Rattus norvegicus Map1a Microtubule-associated protein 1A

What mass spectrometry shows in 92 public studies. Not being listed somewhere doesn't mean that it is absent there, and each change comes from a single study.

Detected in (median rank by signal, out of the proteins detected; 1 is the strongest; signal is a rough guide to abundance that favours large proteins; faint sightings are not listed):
* lateral septum | rank 25 of 3800 (1 study)
* neurointermediate lobe of pituitary | rank 38 of 7400 (2 studies, 34 to 41)
* frontal cortex | rank 43 of 5800 (2 studies, 17 to 69)
* visual cortex | rank 25 of 1900 (1 study)
* medial prefrontal cortex | rank 41 of 4500 (1 study)
* hippocampus | rank 47 of 4000 (11 studies, middle half 32 to 130)
* medial amygdala | rank 56 of 4500 (1 study)
* neocortex | rank 51 of 3300 (1 study)
* nucleus accumbens | rank 110 of 5900 (2 studies, 36 to 180)
* cerebellar white matter | rank 110 of 4900 (1 study)
* trigeminal ganglion | rank 160 of 4800 (1 study)
* cerebellum molecular layer | rank 170 of 5100 (1 study)
* brain | rank 160 of 3000 (8 studies, middle half 88 to 230)
* bone marrow mesenchymal stromal cells | rank 260 of 7300 (1 study)
* cerebral cortex | rank 210 of 3900 (1 study)
* spinal cord | rank 290 of 5500 (4 studies, 180 to 510)
* oligodendrocyte precursor cells | rank 280 of 3400 (1 study)
* cardiomyocytes | rank 290 of 3500 (4 studies, 70 to 640)
* spinal dorsal horn | rank 200 of 1700 (1 study)
* atrial cardiomyocytes | rank 360 of 4400 (1 study)
* cardiac fibroblasts | rank 320 of 2800 (1 study)
* heart left ventricle | rank 390 of 3400 (3 studies, 370 to 1200)
* left ventricle | rank 520 of 5400 (1 study)
* cortical neurons | rank 440 of 3300 (2 studies, 160 to 720)
* right atrium | rank 590 of 5700 (1 study)
* left atrium | rank 600 of 5600 (1 study)
* cardiomyocyte-neuron co-culture | rank 420 of 2500 (1 study)
* ependymal cells | rank 310 of 1100 (1 study)
* INS-1 cells | rank 680 of 5000 (1 study)
* right ventricle | rank 660 of 3200 (2 studies, 640 to 670)
* INS-1 832/13 cells | rank 690 of 3200 (1 study)
* retina | rank 360 of 690 (1 study)
* heart | rank 840 of 3200 (10 studies, middle half 310 to 1300)
* PC12 cells | rank 990 of 3600 (3 studies, 550 to 1500)
* INS-1E cells | rank 1300 of 6300 (2 studies, 1100 to 1500)
* C6 cells | rank 620 of 1300 (1 study)
* cultured neuronal cells | rank 1600 of 6300 (1 study)
* astrocytes | rank 1500 of 3700 (1 study)
* NR8383 cells | rank 2000 of 6000 (1 study)
* heart ventricle | rank 1400 of 2100 (1 study)
* kidney | rank 1700 of 2700 (1 study)
* skeletal muscle | rank 2100 of 3400 (1 study)
* primitive heart tube | rank 3200 of 7100 (1 study)
* heart primordium | rank 3800 of 7200 (1 study)

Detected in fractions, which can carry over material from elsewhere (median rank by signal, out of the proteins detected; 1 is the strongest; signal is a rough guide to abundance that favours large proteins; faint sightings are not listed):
* prefrontal cortex, synaptosomes | rank 19 of 1800 (1 study)
* frontal cortex, synaptosomes | rank 46 of 6700 (1 study)
* hippocampus, synaptoneurosomes | rank 53 of 3800 (1 study)
* striatum, membranes | rank 73 of 2400 (1 study)
* forebrain, postsynaptic density lattice | rank 29 of 360 (1 study)
* prefrontal cortex, non-synaptic mitochondria | rank 110 of 960 (1 study)
* right ventricle, mitochondria | rank 240 of 2500 (1 study)
* cultured neurons, membranes | rank 480 of 2300 (1 study)
* INS-1E cells, cytoplasm | rank 820 of 6800 (1 study)
* INS-1E cells, membranes | rank 1500 of 9300 (1 study)
* L6 myoblasts, membranes | rank 1700 of 6200 (1 study)

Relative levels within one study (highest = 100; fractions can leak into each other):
* brain 100, liver 11, heart 7, lung 1, down to testis 1
* skeletal muscle 100, lung 14, testis 10, kidney 7
* tumor cell spheroids 100, angiotumoroids 46, microvascular fragment spheroids 33
* fractions of INS-1E cells: cytoplasm 100, whole 35, membranes 33, nucleus 9

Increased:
* myocardial infarction vs sham operation, 15 days after operation [heart tissue of rats]: quantified only in MI day 15 (n=3)
* doxorubicin vs saline [hearts of young Sprague-Dawley rats, males and females pooled]: 2x (n=6)
* 1 day of differentiation vs undifferentiated myoblasts [membrane-enriched fraction of rat L6 myoblast cell line differentiated into myotubes]: 1.4x (n=3)
* 3 days of differentiation vs undifferentiated myoblasts [membrane-enriched fraction of rat L6 myoblast cell line differentiated into myotubes]: 1.6x (n=3)
* 7-day myotubes vs undifferentiated myoblasts [membrane-enriched fraction of rat L6 myoblast cell line differentiated into myotubes]: 1.7x (n=3)

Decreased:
* angiotumoroid (tumor cells plus microvascular fragments) vs tumor cell spheroid [angiotumoroids of primary rat breast tumor cells co-cultured with adipose-derived microvascular fragments in low-attachment culture vs spheroids of primary rat breast tumor cells grown in low-attachment culture]: 2.2x (n=4)
* MCAO with 7 days reperfusion vs sham [right cerebral cortex of adult rats]: 1.6x (n=4)
* nanoceria vs untreated [rat H9c2 myoblast cells]: 1.7x (n=3)

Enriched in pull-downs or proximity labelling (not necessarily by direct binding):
* AKAP2 immunoprecipitation vs control IgG [anti-AKAP2 immunoprecipitations from primary rat cardiac fibroblasts]: quantified only in AKAP2 IP (n=3)
* TTBK2 pull-down vs GFP control [streptavidin pull-downs of biotinylated proteins from cultured rat cortical neurons expressing BioID2 fusions]: 6.6x (n=3)

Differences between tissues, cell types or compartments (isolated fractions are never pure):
* synaptic vesicle fraction vs synaptosome fraction [Rattus norvegicus brain]: 10x lower (n=3)
* brain vs liver [Rattus norvegicus]: quantified only in brain (n=3)
* defect callus with scaffold vs contralateral bone, non-diabetic rats, 21 days [femoral bone tissue of rats]: 1.5x higher (n=4)
* defect callus with scaffold vs contralateral bone, diabetic rats, 21 days [femoral bone tissue of rats]: 2x higher (n=4)
* cytoplasm vs total lysate [Rattus norvegicus INS-1E cells]: 2.1x higher (n=3)
* nucleus vs total lysate [Rattus norvegicus INS-1E cells]: 3.6x lower (n=3)
* liver vs brain [Rattus norvegicus]: 9.1x lower (n=8, technical repeats)
* skeletal muscle vs liver, both fresh frozen [Rattus norvegicus]: 16x higher (n=4)
* leg muscle vs kidney [Rattus norvegicus]: 14x higher (n=4)

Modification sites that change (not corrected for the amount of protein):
* S1163 phosphorylation (P34926): hyperosmotic stress vs untreated [differentiated rat L6 myotubes]: 2.1x higher (n=3)
* S1453 phosphorylation (P34926): aripiprazole vs untreated [differentiated rat L6 myotubes]: 2x higher (n=4)
* S1574 phosphorylation (P34926): thapsigargin vs untreated [differentiated rat L6 myotubes]: 1.9x higher (n=4)
* S1574 phosphorylation (P34926): hyperosmotic stress vs untreated [differentiated rat L6 myotubes]: 3.3x higher (n=3)
* S1643 phosphorylation (P34926): hyperosmotic stress vs untreated [differentiated rat L6 myotubes]: 2x higher (n=3)
* S1668 phosphorylation (P34926): thapsigargin vs untreated [differentiated rat L6 myotubes]: quantified only in thapsigargin (n=4)
* S1757 phosphorylation (P34926): hyperosmotic stress vs untreated [differentiated rat L6 myotubes]: 2.1x lower (n=3)
* S1897 phosphorylation (P34926): aripiprazole vs untreated [differentiated rat L6 myotubes]: quantified only in aripiprazole (n=4)
* S2221 phosphorylation (P34926): hyperosmotic stress vs untreated [differentiated rat L6 myotubes]: 5.6x lower (n=3)
* S2225 phosphorylation (P34926): hyperosmotic stress vs untreated [differentiated rat L6 myotubes]: 5x lower (n=3)
* S2620 phosphorylation (P34926): hyperosmotic stress vs untreated [differentiated rat L6 myotubes]: 1.6x lower (n=3)
* S2623 phosphorylation (P34926): hyperosmotic stress vs untreated [differentiated rat L6 myotubes]: 2.3x lower (n=3)
* S319 and/or S322 phosphorylation (P34926): hyperosmotic stress vs untreated [differentiated rat L6 myotubes]: 6.5x lower (n=3)
* S384 phosphorylation (P34926): hyperosmotic stress vs untreated [differentiated rat L6 myotubes]: 2.4x lower (n=3)
* S526 phosphorylation (P34926): myocardial hypertrophy and fibrosis model vs control [rat cardiac cells in an in vitro model of myocardial hypertrophy and fibrosis]: 3.3x higher (n=3)
* S611 phosphorylation (P34926): hyperosmotic stress vs untreated [differentiated rat L6 myotubes]: 2.1x higher (n=3)
* T468 phosphorylation (P34926): myocardial hypertrophy and fibrosis model vs control [rat cardiac cells in an in vitro model of myocardial hypertrophy and fibrosis]: 2.5x lower (n=3)